== Mus musculus Pfkl, ATP-dependent 6-phosphofructokinase, liver type (entries 1 to 263 of 526) ==

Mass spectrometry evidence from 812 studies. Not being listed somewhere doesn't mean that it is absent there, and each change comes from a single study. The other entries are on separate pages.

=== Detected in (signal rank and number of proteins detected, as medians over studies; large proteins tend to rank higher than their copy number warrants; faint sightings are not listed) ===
TtT/GF cells [no. 76 of 2000 (1 study)]
nucleus pulposus [no. 120 of 4300 (1 study)]
retinal progenitor cells [no. 140 of 4700 (1 study)]
neural retina [no. 170 of 6200 (2 studies, 120 to 220)]
retina [no. 140 of 3000 (16 studies, middle half 71 to 200)]
posterior presomitic mesoderm [no. 230 of 7400 (1 study)]
lens fiber cells [no. 130 of 2300 (1 study)]
head [no. 220 of 5800 (1 study)]
anterior presomitic mesoderm [no. 270 of 7500 (1 study)]
somites [no. 280 of 7500 (1 study)]
lung fibroblasts [no. 290 of 7100 (1 study)]
corpus callosum [no. 250 of 5100 (2 studies, 240 to 260)]
pericytes [no. 260 of 5000 (1 study)]
adipose tissue [no. 320 of 6500 (1 study)]
rod photoreceptors [no. 130 of 1100 (1 study)]
intestinal crypts [no. 260 of 4100 (1 study)]
brown adipose tissue [no. 250 of 3800 (12 studies, middle half 180 to 320)]
hematopoietic progenitor cells [no. 340 of 6600 (1 study)]
dentate gyrus [no. 300 of 4700 (1 study)]
spinal cord macrophages [no. 420 of 8400 (1 study)]
pulmonary artery smooth muscle cells [no. 220 of 2200 (1 study)]
γδT17 cells [no. 370 of 6100 (1 study)]
cultured microglia [no. 400 of 7000 (1 study)]
cancer-associated fibroblasts [no. 350 of 5500 (1 study)]
lymph node T cells [no. 400 of 7000 (1 study)]
medial prefrontal cortex [no. 240 of 2400 (1 study)]
cardiac outflow tract [no. 400 of 6200 (1 study)]
midbrain [no. 360 of 5100 (1 study)]
mixed forebrain culture [no. 300 of 3300 (1 study)]
hippocampus [no. 340 of 4100 (47 studies, middle half 280 to 440)]
cecum [no. 350 of 4200 (1 study)]
peritoneal macrophages [no. 440 of 6800 (1 study)]
RAW264.7 cells [no. 380 of 4900 (5 studies, 260 to 770)]
gastruloids [no. 400 of 5000 (1 study)]
tail tendon [no. 280 of 2300 (1 study)]
lens [no. 320 of 3100 (2 studies, 260 to 370)]
proximal colon [no. 450 of 5900 (1 study)]
Th2 cells [no. 500 of 7200 (2 studies, 410 to 590)]
hepatocellular carcinoma tumor [no. 200 of 1100 (1 study)]
cytotoxic T cells [no. 490 of 6600 (5 studies, 330 to 690)]
LLC cells [no. 450 of 5500 (1 study)]
lung tumor [no. 430 of 5000 (2 studies, 84 to 770)]
distal colon [no. 480 of 6000 (1 study)]
LM3 cells [no. 470 of 5800 (1 study)]
dentate gyrus granule cell layer [no. 390 of 3700 (1 study)]
prefrontal cortex [no. 480 of 5600 (4 studies, 300 to 1900)]
fibroblasts [no. 510 of 6400 (2 studies, 440 to 570)]
lung adenocarcinoma cells [no. 470 of 5500 (1 study)]
hippocampal CA pyramidal cell layer [no. 390 of 3800 (1 study)]
AML cells [no. 480 of 5600 (1 study)]
EpH4 cells [no. 280 of 1800 (1 study)]
striatum [no. 460 of 4900 (10 studies, middle half 400 to 690)]
cone photoreceptors [no. 220 of 1100 (1 study)]
B16 cells [no. 510 of 5600 (1 study)]
Th17 cells [no. 470 of 4600 (2 studies, 340 to 590)]
liver endothelial cells [no. 450 of 4100 (1 study)]
activated T cells [no. 330 of 2300 (1 study)]
blood progenitor cells [no. 640 of 8300 (1 study)]
thalamus [no. 510 of 5200 (2 studies, 360 to 660)]
BV-2 cells [no. 560 of 6000 (5 studies, 470 to 640)]
neocortex [no. 530 of 5100 (1 study)]
cerebral cortex [no. 500 of 4400 (16 studies, middle half 440 to 690)]
olfactory bulb [no. 460 of 3600 (3 studies, 240 to 940)]
pancreatic cancer organoids [no. 550 of 5100 (1 study)]
neural stem cells [no. 490 of 4000 (3 studies, 420 to 1100)]
bEnd.3 cells [no. 580 of 5300 (2 studies, 330 to 820)]
Ba/F3 cells [no. 550 of 4900 (3 studies, 220 to 590)]
activated CD4+ T cells [no. 550 of 4600 (2 studies, 370 to 730)]
ML-1 cells [no. 680 of 7000 (1 study)]
IMG microglial cells [no. 720 of 7700 (2 studies, 640 to 810)]
hippocampal graft (Homo sapiens with Mus musculus) [no. 720 of 7600 (1 study)]
activated splenocytes [no. 590 of 5000 (1 study)]
cortico-hippocampal neurons [no. 520 of 3800 (1 study)]
liver sinusoidal endothelial cells [no. 680 of 6500 (1 study)]
mini-oocytes [no. 660 of 6000 (1 study)]
brain [no. 560 of 4400 (44 studies, middle half 420 to 730)]
cortex [no. 490 of 3400 (4 studies, 270 to 1100)]
cortical thymic epithelial cells [no. 460 of 2900 (1 study)]
neuroblastoma tumor [no. 780 of 8200 (2 studies, 640 to 910)]
thymus [no. 770 of 7800 (3 studies, 720 to 770)]
gastric epithelial cells [no. 580 of 4400 (1 study)]
lymph node fibroblastic reticular cells [no. 460 of 2800 (1 study)]
pancreatic cancer cells [no. 750 of 7100 (1 study)]
spinal cord stem cell cultures [no. 630 of 4900 (1 study)]
right atrium [no. 660 of 5500 (2 studies, 660 to 670)]
heart infarct border zone [no. 490 of 2900 (1 study)]
skin fibroblasts [no. 670 of 5400 (1 study)]
fetal liver HSPCs [no. 560 of 3800 (1 study)]
cortical astrocytes [no. 740 of 6500 (1 study)]
mIMCD-3 cells [no. 660 of 5100 (2 studies, 500 to 810)]
neural progenitor cells [no. 450 of 2400 (3 studies, 410 to 600)]
caudate putamen [no. 360 of 1500 (1 study)]
MPC3 cells [no. 470 of 2500 (1 study)]
forebrain [no. 640 of 4700 (2 studies, 490 to 780)]
iKras PDAC cells [no. 670 of 5100 (1 study)]
C2C12 cells [no. 730 of 6100 (2 studies, 550 to 910)]
large intestine [no. 810 of 7300 (1 study)]
mammary tumor cells [no. 500 of 2800 (2 studies, 330 to 670)]
nucleus accumbens [no. 390 of 1700 (4 studies, 290 to 490)]
gonadal adipose tissue [no. 770 of 6400 (1 study)]
activated B cells [no. 850 of 7800 (2 studies, 510 to 1200)]
frontal cortex [no. 640 of 4200 (3 studies, 620 to 820)]
Y1 cells [no. 580 of 3400 (1 study)]
ventral mesencephalon [no. 390 of 1500 (1 study)]
rectus femoris muscle [no. 530 of 2700 (1 study)]
intestinal organoids [no. 700 of 4600 (3 studies, 380 to 710)]
MutuDC cells [no. 830 of 6400 (1 study)]
forepaw [no. 610 of 3500 (1 study)]
intestinal epithelial cells [no. 890 of 7300 (1 study)]
T-cell blasts [no. 670 of 4100 (1 study)]
stomach [no. 920 of 7700 (3 studies, 720 to 1000)]
N9 microglia [no. 830 of 6300 (1 study)]
MIN6 cells [no. 790 of 5600 (2 studies, 200 to 1400)]
brain endothelial cells [no. 690 of 4300 (5 studies, 520 to 940)]
late 2-cell embryo [no. 760 of 5200 (2 studies, 720 to 810)]
medial forebrain bundle [no. 410 of 1500 (1 study)]
dorsal root ganglion macrophages [no. 460 of 1900 (1 study)]
embryo head [no. 920 of 7400 (1 study)]
C2C12 myoblasts [no. 440 of 1700 (1 study)]
hippocampal slice culture [no. 460 of 1800 (1 study)]
tenocytes [no. 860 of 6200 (1 study)]
3T3-L1 adipocytes [no. 600 of 3000 (1 study)]
MH22a cells [no. 880 of 6300 (1 study)]
Hepa 1-6 cells [no. 870 of 6100 (2 studies, 380 to 1400)]
left atrium [no. 810 of 5300 (2 studies, 780 to 840)]
immortalized bone marrow-derived macrophages [no. 740 of 4400 (5 studies, 250 to 1900)]
cochlea [no. 400 of 1300 (1 study)]
natural killer cells [no. 760 of 4600 (2 studies, 430 to 1100)]
subcutaneous white adipose tissue [no. 880 of 6100 (3 studies, 750 to 1400)]
reprogrammed hepatocytes [no. 700 of 3800 (1 study)]
pluripotent stem cells [no. 950 of 7000 (1 study)]
CD8+ T cells [no. 880 of 6100 (14 studies, middle half 630 to 1100)]
NIH-3T3 cells [no. 790 of 4900 (7 studies, 550 to 1500)]
epididymal white adipose tissue [no. 800 of 4800 (5 studies, 450 to 1500)]
ear dermis [no. 510 of 2000 (1 study)]
embryonic stem cells [no. 810 of 4900 (26 studies, middle half 560 to 1000)]
hypothalamus [no. 700 of 3600 (8 studies, middle half 580 to 800)]
colon (Mus musculus with Citrobacter rodentium) [no. 800 of 4700 (1 study)]
microglia [no. 880 of 5600 (10 studies, middle half 750 to 1400)]
late 1-cell embryo [no. 860 of 5200 (2 studies, 840 to 870)]
B16-F10 cells [no. 1000 of 7400 (1 study)]
hippocampal neurons [no. 1100 of 8000 (1 study)]
Hoxb8-derived neutrophils [no. 750 of 3900 (1 study)]
preosteoclasts [no. 890 of 5600 (1 study)]
subcutaneous adipose tissue [no. 950 of 6200 (2 studies, 610 to 1300)]
full-grown oocytes [no. 690 of 3200 (2 studies, 530 to 860)]
AML12 cells [no. 770 of 3900 (2 studies, 650 to 890)]
E0771 cells [no. 960 of 6000 (1 study)]
peritoneal exudate cells [no. 850 of 4700 (1 study)]
MII oocytes [no. 890 of 5200 (3 studies, 700 to 920)]
CD4+ T cells [no. 1000 of 6600 (8 studies, middle half 700 to 1200)]
heart [no. 730 of 3400 (33 studies, middle half 620 to 960)]
brainstem [no. 720 of 3300 (1 study)]
back skin dermis [no. 540 of 1900 (1 study)]
type II pneumocytes [no. 510 of 1600 (1 study)]
jejunum [no. 930 of 5400 (3 studies, 410 to 1200)]
colon [no. 740 of 3300 (12 studies, middle half 560 to 1100)]
glomeruli [no. 1300 of 9700 (1 study)]
right ventricle [no. 890 of 4800 (4 studies, 280 to 1200)]
left ventricle [no. 890 of 4700 (6 studies, 280 to 1100)]
lineage-negative bone marrow cells [no. 830 of 4000 (1 study)]
embryo [no. 960 of 5400 (2 studies, 220 to 1700)]
sublingual gland [no. 820 of 3900 (1 study)]
B cells [no. 1000 of 6000 (3 studies, 830 to 1600)]
Neuro-2a cells [no. 1100 of 6900 (3 studies, 800 to 2200)]
colon absorptive progenitor cells [no. 540 of 1600 (1 study)]
inhibitory forebrain neurons [no. 820 of 3800 (1 study)]
motor cortex [no. 610 of 2100 (1 study)]
Hoxb8-FL cells [no. 680 of 2600 (1 study)]
spleen [no. 1100 of 6300 (12 studies, middle half 820 to 1500)]
forebrain excitatory neurons [no. 920 of 4700 (1 study)]
alveolar type 2 cells [no. 830 of 3700 (1 study)]
preMegE bone marrow progenitors [no. 880 of 4200 (1 study)]
NSC-34 cells [no. 1100 of 6300 (1 study)]
Pfa1 cells [no. 870 of 4100 (1 study)]
colon crypt stem cells [no. 550 of 1600 (1 study)]
colon epithelial cells [no. 950 of 4700 (5 studies, 750 to 1900)]
immortalized macrophages [no. 820 of 3400 (2 studies, 400 to 1300)]
spleen B cells [no. 1100 of 5900 (2 studies, 900 to 1300)]
cardiomyocytes [no. 600 of 1800 (3 studies, 480 to 750)]
back skin [no. 850 of 3600 (1 study)]
germinal vesicle oocytes [no. 870 of 3800 (2 studies, 840 to 900)]
spinal cord neural stem cells [no. 1000 of 5400 (1 study)]
bone marrow monocytes [no. 910 of 4100 (1 study)]
monocytic MDSCs [no. 620 of 1900 (1 study)]
embryonic heart ventricle [no. 320 of 500 (1 study)]
small cell lung cancer cells [no. 1100 of 5700 (1 study)]
heart left ventricle [no. 780 of 2900 (7 studies, 470 to 1700)]
sperm [no. 950 of 4200 (3 studies, 760 to 1500)]
bone marrow-derived dendritic cells [no. 780 of 2900 (2 studies, 620 to 950)]
pancreatic islets [no. 1100 of 5700 (6 studies, 700 to 1500)]
embryonic fibroblasts [no. 1000 of 4800 (26 studies, middle half 610 to 1500)]
testis [no. 1100 of 5100 (8 studies, middle half 920 to 1500)]
CGR8 cells [no. 1100 of 6000 (1 study)]
naive CD4+ T cells [no. 920 of 3800 (3 studies, 440 to 1200)]
ovary [no. 1200 of 6900 (2 studies, 900 to 1600)]
osteoclasts [no. 880 of 3400 (1 study)]
NCU10K cells [no. 910 of 3600 (1 study)]
oocytes and preimplantation embryos [no. 780 of 2600 (1 study)]
lung tumor-derived cells [no. 650 of 1800 (1 study)]
lung neutrophils [no. 990 of 4200 (1 study)]
BMA3.1A7 cells [no. 1100 of 5500 (1 study)]
2-cell embryo [no. 670 of 1800 (2 studies, 650 to 680)]
sciatic nerve [no. 900 of 3300 (3 studies, 820 to 990)]
embryonic cerebral cortex [no. 1200 of 6200 (2 studies, 1200 to 1300)]
4-cell embryo [no. 650 of 1700 (4 studies, 420 to 800)]
spinal cord [no. 900 of 3300 (5 studies, 250 to 1400)]
astrocytes [no. 1300 of 6800 (2 studies, 850 to 1800)]
visceral adipose tissue [no. 1300 of 6300 (2 studies, 650 to 1900)]
reticulocytes [no. 730 of 2000 (1 study)]
ventral tegmental area [no. 930 of 3200 (1 study)]
marginal zone B cells [no. 1100 of 4900 (1 study)]
splenic marginal zone B cells [no. 1100 of 4900 (1 study)]
submandibular gland [no. 1000 of 3900 (1 study)]
preCFU-E bone marrow progenitors [no. 1100 of 4400 (1 study)]
KPK cells [no. 1000 of 3700 (1 study)]
leukemia stem cells [no. 1300 of 6100 (2 studies, 770 to 1800)]
thoracic aorta [no. 1100 of 4400 (2 studies, 580 to 1600)]
colon enterocytes [no. 660 of 1500 (1 study)]
hepatocytes [no. 1300 of 5400 (4 studies, 880 to 1800)]
bone marrow-derived dendritic cells (Mus musculus with Murine coronavirus) [no. 860 of 2600 (1 study)]
kidney [no. 1200 of 5100 (25 studies, middle half 860 to 1500)]
lung [no. 1300 of 5400 (20 studies, middle half 910 to 1500)]
8-cell embryo [no. 750 of 1900 (4 studies, 440 to 820)]
podocytes [no. 1300 of 5500 (2 studies, 1200 to 1400)]
cerebral microvessels [no. 840 of 2300 (1 study)]
cardiac endothelial cells [no. 810 of 2100 (1 study)]
mesangial cells [no. 1000 of 3500 (1 study)]
1-cell embryo [no. 790 of 2000 (2 studies, 760 to 820)]
induced regulatory T cells [no. 1100 of 3800 (1 study)]
cornea [no. 590 of 1100 (1 study)]
spleen T cells [no. 1000 of 3300 (1 study)]
MEF cells [no. 1300 of 5100 (1 study)]
colonic mucus [no. 690 of 1500 (1 study)]
bone marrow-derived macrophages [no. 1100 of 3600 (13 studies, middle half 880 to 1300)]
ileum [no. 1100 of 3800 (2 studies, 1000 to 1200)]
aorta [no. 1200 of 4400 (3 studies, 620 to 2300)]
Hoxb8 progenitor cells [no. 1200 of 4800 (1 study)]
blood myeloid cells [no. 1400 of 6000 (1 study)]
macrophages [no. 1300 of 5500 (2 studies, 1300 to 1400)]
morula [no. 900 of 2400 (4 studies, 590 to 980)]
gonadal white adipocytes [no. 1600 of 7600 (1 study)]
colon tuft cells [no. 540 of 830 (1 study)]
Hoxb8-derived macrophages [no. 1400 of 5100 (2 studies, 630 to 2100)]
metaphase II oocytes [no. 780 of 1600 (1 study)]
bone marrow pro/pre-B cells [no. 1200 of 4200 (1 study)]
kidney (Mus musculus with Mouse kidney parvovirus) [no. 880 of 2100 (1 study)]
cerebellum [no. 1300 of 4500 (10 studies, middle half 1100 to 1700)]
blood plasma [no. 970 of 2400 (1 study)]
pancreatic epithelial cells [no. 1500 of 5400 (1 study)]
naive CD8+ T cells [no. 1400 of 4700 (2 studies, 690 to 2000)]
T cells [no. 1600 of 6100 (3 studies, 350 to 1700)]
saliva [no. 1000 of 2700 (1 study)]
circle of Willis [no. 1300 of 4000 (1 study)]
alveolar macrophages [no. 1300 of 4000 (1 study)]
oocytes [no. 910 of 2000 (7 studies, 460 to 3300)]
diaphragm [no. 1600 of 6100 (1 study)]
muscle stem cells [no. 1600 of 5900 (2 studies, 1400 to 1800)]
glomerulus [no. 1300 of 4100 (4 studies, 970 to 2700)]
liver [no. 1400 of 4800 (81 studies, middle half 1100 to 1800)]
CLU177 cells [no. 1300 of 4100 (1 study)]
calvarial osteoblasts [no. 1500 of 4800 (1 study)]
glomerular endothelial cells [no. 1300 of 4000 (1 study)]